# LOC100625180 C-type lectin domain-containing protein in Sus scrofa

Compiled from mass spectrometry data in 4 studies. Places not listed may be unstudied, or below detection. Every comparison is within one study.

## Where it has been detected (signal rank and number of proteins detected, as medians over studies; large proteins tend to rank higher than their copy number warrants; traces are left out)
- proximal colon	#210 of 3500 (1 study)
- cecum	#440 of 3500 (1 study)
- jejunum	#1700 of 3500 (1 study)
- endometrium	#2700 of 5100 (1 study)
- lung	#3000 of 6100 (1 study)

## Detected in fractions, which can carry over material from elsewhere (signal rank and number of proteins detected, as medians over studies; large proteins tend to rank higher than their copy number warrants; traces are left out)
- small intestine, extracellular matrix	#14 of 700 (1 study)
- small intestine, decellularized extracellular matrix	#26 of 730 (1 study)